Title: Ixodes ricinus A0A6B0VEL5 – Putative formyltetrahydrofolate dehydrogenase

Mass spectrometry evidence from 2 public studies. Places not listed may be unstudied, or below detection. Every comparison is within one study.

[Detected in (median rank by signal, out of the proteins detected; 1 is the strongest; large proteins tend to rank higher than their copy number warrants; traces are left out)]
• midgut: no. 24 of 620 (2 studies, 11 to 38)

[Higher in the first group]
• midgut of Ixodes ricinus nymphs | blood feeding vs serum feeding | 3.3-fold (n=3)

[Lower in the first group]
• midgut of adult female Ixodes ricinus ticks | 3 days of feeding vs unfed | 1.8-fold (n=3)